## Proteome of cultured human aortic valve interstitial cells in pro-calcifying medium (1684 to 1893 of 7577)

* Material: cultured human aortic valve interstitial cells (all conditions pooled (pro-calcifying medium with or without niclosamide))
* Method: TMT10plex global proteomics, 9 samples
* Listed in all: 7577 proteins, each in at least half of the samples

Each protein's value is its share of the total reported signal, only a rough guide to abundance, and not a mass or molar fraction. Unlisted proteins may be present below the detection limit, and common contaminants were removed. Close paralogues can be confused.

| rank | gene | accession | description | abundance (ppm) |
| --- | --- | --- | --- | --- |
| 1684 | MRPS6 | P82932 | Small ribosomal subunit protein bS6m | 85 |
| 1685 | ITGB3 | P05106 | Integrin beta-3 | 85 |
| 1686 | LAMB2 | P55268 | Laminin subunit beta-2 | 85 |
| 1687 | HMGN1 | P05114 | Non-histone chromosomal protein HMG-14 | 85 |
| 1688 | SNX9 | Q9Y5X1 | Sorting nexin-9 | 85 |
| 1689 | DNAJA1 | P31689 | DnaJ homolog subfamily A member 1 | 85 |
| 1690 | GLIPR2 | Q9H4G4 | Golgi-associated plant pathogenesis-related protein 1 | 85 |
| 1691 | ANP32A | P39687 | Acidic leucine-rich nuclear phosphoprotein 32 family member A | 85 |
| 1692 | RRAGA | Q7L523 | Ras-related GTP-binding protein A | 85 |
| 1693 | GNL3 | Q9BVP2 | Guanine nucleotide-binding protein-like 3 | 85 |
| 1694 | TIMP3 | P35625 | Metalloproteinase inhibitor 3 | 85 |
| 1695 | EMC7 | Q9NPA0 | Endoplasmic reticulum membrane protein complex subunit 7 | 85 |
| 1696 | ARGLU1 | Q9NWB6 | Arginine and glutamate-rich protein 1 | 84 |
| 1697 | SKIC8 | Q9GZS3 | Superkiller complex protein 8 | 84 |
| 1698 | DEK | P35659 | Protein DEK | 84 |
| 1699 | BRD10 | Q5HYC2 | Uncharacterized bromodomain-containing protein 10 | 84 |
| 1700 | FSTL1 | Q12841 | Follistatin-related protein 1 | 84 |
| 1701 | DTX3L | Q8TDB6 | E3 ubiquitin-protein ligase DTX3L | 84 |
| 1702 | TNFRSF11B | O00300 | Tumor necrosis factor receptor superfamily member 11B | 84 |
| 1703 | THOP1 | P52888 | Thimet oligopeptidase | 84 |
| 1704 | ABCD1 | P33897 | ATP-binding cassette sub-family D member 1 | 84 |
| 1705 | CARS1 | P49589 | Cysteine--tRNA ligase, cytoplasmic | 84 |
| 1706 | RIDA | P52758 | 2-iminobutanoate/2-iminopropanoate deaminase | 84 |
| 1707 | SCAMP1 | O15126 | Secretory carrier-associated membrane protein 1 | 84 |
| 1708 | RIGI | O95786 | Antiviral innate immune response receptor RIG-I | 84 |
| 1709 | ABLIM1 | O14639 | Actin-binding LIM protein 1 | 84 |
| 1710 | SLC38A10 | Q9HBR0 | Solute carrier family 38 member 10 | 84 |
| 1711 | RAB3GAP2 | Q9H2M9 | Rab3 GTPase-activating protein non-catalytic subunit | 84 |
| 1712 | MYCBP2 | O75592 | E3 ubiquitin-protein ligase MYCBP2 | 84 |
| 1713 | DYNLL2 | Q96FJ2 | Dynein light chain 2, cytoplasmic | 84 |
| 1714 | UNC45A | Q9H3U1 | Protein unc-45 homolog A | 84 |
| 1715 | GGH | Q92820 | Gamma-glutamyl hydrolase | 84 |
| 1716 | FKBP14 | Q9NWM8 | Peptidyl-prolyl cis-trans isomerase FKBP14 | 83 |
| 1717 | MAPRE2 | Q15555 | Microtubule-associated protein RP/EB family member 2 | 83 |
| 1718 | SLC27A1 | Q6PCB7 | Long-chain fatty acid transport protein 1 | 83 |
| 1719 | ALDH3A1 | P30838 | Aldehyde dehydrogenase, dimeric NADP-preferring | 83 |
| 1720 | MBOAT7 | Q96N66 | Membrane-bound acylglycerophosphatidylinositol O-acyltransferase MBOAT7 | 83 |
| 1721 | TBRG4 | Q969Z0 | FAST kinase domain-containing protein 4 | 83 |
| 1722 | SUN2 | Q9UH99 | SUN domain-containing protein 2 | 83 |
| 1723 | ARHGEF2 | Q92974 | Rho guanine nucleotide exchange factor 2 | 83 |
| 1724 | SLC25A46 | Q96AG3 | Mitochondrial outer membrane protein SLC25A46 | 83 |
| 1725 | RABEP1 | Q15276 | Rab GTPase-binding effector protein 1 | 83 |
| 1726 | ETF1 | P62495 | Eukaryotic peptide chain release factor subunit 1 | 83 |
| 1727 | CHMP1B | Q7LBR1 | Charged multivesicular body protein 1b | 83 |
| 1728 | ARL6IP1 | Q15041 | ADP-ribosylation factor-like protein 6-interacting protein 1 | 83 |
| 1729 | PHGDH | O43175 | D-3-phosphoglycerate dehydrogenase | 83 |
| 1730 | DBI | P07108 | Acyl-CoA-binding protein | 82 |
| 1731 | KIF1C | O43896 | Kinesin-like protein KIF1C | 82 |
| 1732 | RAB35 | Q15286 | Ras-related protein Rab-35 | 82 |
| 1733 | PAWR | Q96IZ0 | PRKC apoptosis WT1 regulator protein | 82 |
| 1734 | MMAA | Q8IVH4 | Methylmalonic aciduria type A protein, mitochondrial | 82 |
| 1735 | YWHAH | Q04917 | 14-3-3 protein eta | 82 |
| 1736 | RAE1 | P78406 | mRNA export factor RAE1 | 82 |
| 1737 | SMU1 | Q2TAY7 | WD40 repeat-containing protein SMU1 | 82 |
| 1738 | FKBP4 | Q02790 | Peptidyl-prolyl cis-trans isomerase FKBP4 | 82 |
| 1739 | NIBAN1 | Q9BZQ8 | Protein Niban 1 | 82 |
| 1740 | REXO2 | Q9Y3B8 | Oligoribonuclease, mitochondrial | 82 |
| 1741 | BOP1 | Q14137 | Ribosome biogenesis protein BOP1 | 81 |
| 1742 | CDH6 | P55285 | Cadherin-6 | 81 |
| 1743 | COPE | O14579 | Coatomer subunit epsilon | 81 |
| 1744 | POLR2B | P30876 | DNA-directed RNA polymerase II subunit RPB2 | 81 |
| 1745 | NDUFB5 | O43674 | NADH dehydrogenase [ubiquinone] 1 beta subcomplex subunit 5, mitochondrial | 81 |
| 1746 | SARS2 | Q9NP81 | Serine--tRNA ligase, mitochondrial | 81 |
| 1747 | POGLUT1 | Q8NBL1 | Protein O-glucosyltransferase 1 | 81 |
| 1748 | OAS3 | Q9Y6K5 | 2'-5'-oligoadenylate synthase 3 | 81 |
| 1749 | DDX54 | Q8TDD1 | ATP-dependent RNA helicase DDX54 | 81 |
| 1750 | MPST | P25325 | 3-mercaptopyruvate sulfurtransferase | 81 |
| 1751 | PTK7 | Q13308 | Inactive tyrosine-protein kinase 7 | 81 |
| 1752 | BZW2 | Q9Y6E2 | eIF5-mimic protein 1 | 81 |
| 1753 | SSR4 | P51571 | Translocon-associated protein subunit delta | 81 |
| 1754 | PGAM5 | Q96HS1 | Serine/threonine-protein phosphatase PGAM5, mitochondrial | 81 |
| 1755 | ERBIN | Q96RT1 | Erbin | 81 |
| 1756 | SRSF9 | Q13242 | Serine/arginine-rich splicing factor 9 | 80 |
| 1757 | LARP7 | Q4G0J3 | La-related protein 7 | 80 |
| 1758 | NPLOC4 | Q8TAT6 | Nuclear protein localization protein 4 homolog | 80 |
| 1759 | CNDP2 | Q96KP4 | Cytosolic non-specific dipeptidase | 80 |
| 1760 | RRP1 | P56182 | Ribosomal RNA processing protein 1 homolog A | 80 |
| 1761 | CHTOP | Q9Y3Y2 | Chromatin target of PRMT1 protein | 80 |
| 1762 | CSE1L | P55060 | Exportin-2 | 80 |
| 1763 | EPB41L3 | Q9Y2J2 | Band 4.1-like protein 3 | 80 |
| 1764 | DDRGK1 | Q96HY6 | DDRGK domain-containing protein 1 | 80 |
| 1765 | OSBP | P22059 | Oxysterol-binding protein 1 | 80 |
| 1766 | SLC16A3 | O15427 | Monocarboxylate transporter 4 | 80 |
| 1767 | FILIP1L | Q4L180 | Filamin A-interacting protein 1-like | 80 |
| 1768 | RAB32 | Q13637 | Ras-related protein Rab-32 | 80 |
| 1769 | CLCN3 | P51790 | H(+)/Cl(-) exchange transporter 3 | 80 |
| 1770 | ETHE1 | O95571 | Persulfide dioxygenase ETHE1, mitochondrial | 80 |
| 1771 | BTF3 | P20290 | Transcription factor BTF3 | 80 |
| 1772 | NUP85 | Q9BW27 | Nuclear pore complex protein Nup85 | 79 |
| 1773 | SH3GL1 | Q99961 | Endophilin-A2 | 79 |
| 1774 | HDAC1 | Q13547 | Histone deacetylase 1 | 79 |
| 1775 | HDAC6 | Q9UBN7 | Protein deacetylase HDAC6 | 79 |
| 1776 | TOLLIP | Q9H0E2 | Toll-interacting protein | 79 |
| 1777 | RPS27L | Q71UM5 | Ribosomal protein eS27-like | 79 |
| 1778 | SYVN1 | Q86TM6 | E3 ubiquitin-protein ligase synoviolin | 79 |
| 1779 | HBS1L | Q9Y450 | HBS1-like protein | 79 |
| 1780 | ALG1 | Q9BT22 | Chitobiosyldiphosphodolichol beta-mannosyltransferase | 79 |
| 1781 | GOLM1 | Q8NBJ4 | Golgi membrane protein 1 | 79 |
| 1782 | SUMF2 | Q8NBJ7 | Inactive C-alpha-formylglycine-generating enzyme 2 | 79 |
| 1783 | LIMCH1 | Q9UPQ0 | LIM and calponin homology domains-containing protein 1 | 79 |
| 1784 | MCTS1/MCTS2 | Q9ULC4 | Malignant T-cell-amplified sequence 1 | 78 |
| 1785 | THOC2 | Q8NI27 | THO complex subunit 2 | 78 |
| 1786 | ARPC4 | P59998 | Actin-related protein 2/3 complex subunit 4 | 78 |
| 1787 | STAU1 | O95793 | Double-stranded RNA-binding protein Staufen homolog 1 | 78 |
| 1788 | AP1M1 | Q9BXS5 | AP-1 complex subunit mu-1 | 78 |
| 1789 | COPS6 | Q7L5N1 | COP9 signalosome complex subunit 6 | 78 |
| 1790 | SNX2 | O60749 | Sorting nexin-2 | 78 |
| 1791 | NOL6 | Q9H6R4 | Nucleolar protein 6 | 78 |
| 1792 | UBA3 | Q8TBC4 | NEDD8-activating enzyme E1 catalytic subunit | 78 |
| 1793 | PAM | P19021 | Peptidyl-glycine alpha-amidating monooxygenase | 78 |
| 1794 | FKBP7 | Q9Y680 | Peptidyl-prolyl cis-trans isomerase FKBP7 | 78 |
| 1795 | EIF3F | O00303 | Eukaryotic translation initiation factor 3 subunit F | 78 |
| 1796 | CTBP1 | Q13363 | C-terminal-binding protein 1 | 78 |
| 1797 | DAAM1 | Q9Y4D1 | Disheveled-associated activator of morphogenesis 1 | 78 |
| 1798 | SLC25A10 | Q9UBX3 | Mitochondrial dicarboxylate carrier | 78 |
| 1799 | ARL8A | Q96BM9 | ADP-ribosylation factor-like protein 8A | 78 |
| 1800 | SH3PXD2B | A1X283 | SH3 and PX domain-containing protein 2B | 77 |
| 1801 | LAMTOR2 | Q9Y2Q5 | Ragulator complex protein LAMTOR2 | 77 |
| 1802 | STUB1 | Q9UNE7 | E3 ubiquitin-protein ligase CHIP | 77 |
| 1803 | MRPS28 | Q9Y2Q9 | Small ribosomal subunit protein bS1m | 77 |
| 1804 | SYPL1 | Q16563 | Synaptophysin-like protein 1 | 77 |
| 1805 | GNPDA1 | P46926 | Glucosamine-6-phosphate deaminase 1 | 77 |
| 1806 | NUDT9 | Q9BW91 | ADP-ribose pyrophosphatase, mitochondrial | 77 |
| 1807 | FKBP3 | Q00688 | Peptidyl-prolyl cis-trans isomerase FKBP3 | 77 |
| 1808 | ABCC4 | O15439 | ATP-binding cassette sub-family C member 4 | 77 |
| 1809 | CYC1 | P08574 | Cytochrome c1, heme protein, mitochondrial | 77 |
| 1810 | PGLS | O95336 | 6-phosphogluconolactonase | 77 |
| 1811 | KYAT3 | Q6YP21 | Kynurenine--oxoglutarate transaminase 3 | 77 |
| 1812 | ATP2B1 | P20020 | Plasma membrane calcium-transporting ATPase 1 | 77 |
| 1813 | MRPL19 | P49406 | Large ribosomal subunit protein bL19m | 77 |
| 1814 | MRPL15 | Q9P015 | Large ribosomal subunit protein uL15m | 77 |
| 1815 | RRP9 | O43818 | U3 small nucleolar RNA-interacting protein 2 | 77 |
| 1816 | DCTN3 | O75935 | Dynactin subunit 3 | 77 |
| 1817 | TOE1 | Q96GM8 | Target of EGR1 protein 1 | 77 |
| 1818 | GALNT5 | Q7Z7M9 | Polypeptide N-acetylgalactosaminyltransferase 5 | 77 |
| 1819 | RNPEP | Q9H4A4 | Aminopeptidase B | 76 |
| 1820 | STBD1 | O95210 | Starch-binding domain-containing protein 1 | 76 |
| 1821 | ACACA | Q13085 | Acetyl-CoA carboxylase 1 | 76 |
| 1822 | RPA1 | P27694 | Replication protein A 70 kDa DNA-binding subunit | 76 |
| 1823 | WDFY1 | Q8IWB7 | WD repeat and FYVE domain-containing protein 1 | 76 |
| 1824 | DRG1 | Q9Y295 | Developmentally-regulated GTP-binding protein 1 | 76 |
| 1825 | CLPTM1 | O96005 | Putative lipid scramblase CLPTM1 | 76 |
| 1826 | PUF60 | Q9UHX1 | Poly(U)-binding-splicing factor PUF60 | 76 |
| 1827 | RAP2B | P61225 | Ras-related protein Rap-2b | 76 |
| 1828 | RAD23A | P54725 | UV excision repair protein RAD23 homolog A | 76 |
| 1829 | SSR3 | Q9UNL2 | Translocon-associated protein subunit gamma | 76 |
| 1830 | GSTM3 | P21266 | Glutathione S-transferase Mu 3 | 76 |
| 1831 | ITSN1 | Q15811 | Intersectin-1 | 76 |
| 1832 | FKBP15 | Q5T1M5 | FK506-binding protein 15 | 76 |
| 1833 | FKBP11 | Q9NYL4 | Peptidyl-prolyl cis-trans isomerase FKBP11 | 75 |
| 1834 | MAEA | Q7L5Y9 | E3 ubiquitin-protein transferase MAEA | 75 |
| 1835 | WLS | Q5T9L3 | Protein wntless homolog | 75 |
| 1836 | SPATA20 | Q8TB22 | Spermatogenesis-associated protein 20 | 75 |
| 1837 | TMEM126A | Q9H061 | Transmembrane protein 126A | 75 |
| 1838 | PTCD3 | Q96EY7 | Small ribosomal subunit protein mS39 | 75 |
| 1839 | HEG1 | Q9ULI3 | Protein HEG homolog 1 | 75 |
| 1840 | SDCBP | O00560 | Syntenin-1 | 75 |
| 1841 | ZFPL1 | O95159 | Zinc finger protein-like 1 | 75 |
| 1842 | SLC44A1 | Q8WWI5 | Choline transporter-like protein 1 | 75 |
| 1843 | DRG2 | P55039 | Developmentally-regulated GTP-binding protein 2 | 75 |
| 1844 | SYAP1 | Q96A49 | Synapse-associated protein 1 | 75 |
| 1845 | FMR1 | Q06787 | Fragile X messenger ribonucleoprotein 1 | 75 |
| 1846 | ARF6 | P62330 | ADP-ribosylation factor 6 | 75 |
| 1847 | PREB | Q9HCU5 | Guanine nucleotide-exchange factor SEC12 | 75 |
| 1848 | RAB3GAP1 | Q15042 | Rab3 GTPase-activating protein catalytic subunit | 74 |
| 1849 | AEBP1 | Q8IUX7 | Adipocyte enhancer-binding protein 1 | 74 |
| 1850 | ATP1B1 | P05026 | Sodium/potassium-transporting ATPase subunit beta-1 | 74 |
| 1851 | PKD2 | Q13563 | Polycystin-2 | 74 |
| 1852 | DNAJC5 | Q9H3Z4 | DnaJ homolog subfamily C member 5 | 74 |
| 1853 | PRMT5 | O14744 | Protein arginine N-methyltransferase 5 | 74 |
| 1854 | ARPC5L | Q9BPX5 | Actin-related protein 2/3 complex subunit 5-like protein | 74 |
| 1855 | BLMH | Q13867 | Bleomycin hydrolase | 74 |
| 1856 | TXN2 | Q99757 | Thioredoxin, mitochondrial | 74 |
| 1857 | CC2D1A | Q6P1N0 | Coiled-coil and C2 domain-containing protein 1A | 74 |
| 1858 | GPX1 | P07203 | Glutathione peroxidase 1 | 74 |
| 1859 | PRPF4 | O43172 | U4/U6 small nuclear ribonucleoprotein Prp4 | 74 |
| 1860 | CCPG1 | Q9ULG6 | Cell cycle progression protein 1 | 74 |
| 1861 | ANKFY1 | Q9P2R3 | Rabankyrin-5 | 74 |
| 1862 | DDR2 | Q16832 | Discoidin domain-containing receptor 2 | 74 |
| 1863 | COL18A1 | P39060 | Collagen alpha-1(XVIII) chain | 74 |
| 1864 | TMEM33 | P57088 | Transmembrane protein 33 | 73 |
| 1865 | SLC35F6 | Q8N357 | Solute carrier family 35 member F6 | 73 |
| 1866 | FARSA | Q9Y285 | Phenylalanine--tRNA ligase alpha subunit | 73 |
| 1867 | MICAL3 | Q7RTP6 | [F-actin]-monooxygenase MICAL3 | 73 |
| 1868 | TMT1A | Q9H8H3 | Thiol S-methyltransferase TMT1A | 73 |
| 1869 | SLC12A9 | Q9BXP2 | Solute carrier family 12 member 9 | 73 |
| 1870 | PON2 | Q15165 | Serum paraoxonase/arylesterase 2 | 73 |
| 1871 | CTPS1 | P17812 | CTP synthase 1 | 73 |
| 1872 | NUP88 | Q99567 | Nuclear pore complex protein Nup88 | 73 |
| 1873 | IFIT2 | P09913 | Interferon-induced protein with tetratricopeptide repeats 2 | 73 |
| 1874 | VKORC1 | Q9BQB6 | Vitamin K epoxide reductase complex subunit 1 | 73 |
| 1875 | ARFGEF2 | Q9Y6D5 | Brefeldin A-inhibited guanine nucleotide-exchange protein 2 | 73 |
| 1876 | NIT2 | Q9NQR4 | Omega-amidase NIT2 | 73 |
| 1877 | CTTNBP2NL | Q9P2B4 | CTTNBP2 N-terminal-like protein | 73 |
| 1878 | C3 | P01024 | Complement C3 | 73 |
| 1879 | TBC1D9B | Q66K14 | TBC1 domain family member 9B | 72 |
| 1880 | SNX17 | Q15036 | Sorting nexin-17 | 72 |
| 1881 | BANF1 | O75531 | Barrier-to-autointegration factor | 72 |
| 1882 | CHCHD6 | Q9BRQ6 | MICOS complex subunit MIC25 | 72 |
| 1883 | HOOK3 | Q86VS8 | Protein Hook homolog 3 | 72 |
| 1884 | USE1 | Q9NZ43 | Vesicle transport protein USE1 | 72 |
| 1885 | TEX2 | Q8IWB9 | Testis-expressed protein 2 | 72 |
| 1886 | MYEF2 | Q9P2K5 | Myelin expression factor 2 | 72 |
| 1887 | ATL1 | Q8WXF7 | Atlastin-1 | 72 |
| 1888 | FNDC3A | Q9Y2H6 | Fibronectin type-III domain-containing protein 3A | 72 |
| 1889 | CUL1 | Q13616 | Cullin-1 | 72 |
| 1890 | RINT1 | Q6NUQ1 | RAD50-interacting protein 1 | 72 |
| 1891 | NKRF | O15226 | NF-kappa-B-repressing factor | 72 |
| 1892 | ADK | P55263 | Adenosine kinase | 72 |
| 1893 | PGM2 | Q96G03 | Phosphopentomutase | 72 |